A0A5F5PFM7 (Ig-like domain-containing protein), Equus caballus

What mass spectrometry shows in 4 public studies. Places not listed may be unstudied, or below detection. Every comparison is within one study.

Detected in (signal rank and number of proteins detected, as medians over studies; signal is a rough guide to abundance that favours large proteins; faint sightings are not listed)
uterine fluid [#57 of 360 (1 study)]
blood plasma [#32 of 91 (1 study)]
synovial fluid [#87 of 170 (1 study)]
right atrium [#1100 of 3000 (1 study)]
endometrium [#1000 of 2000 (1 study)]
left atrium [#1400 of 3100 (1 study)]
left ventricle [#1600 of 2700 (1 study)]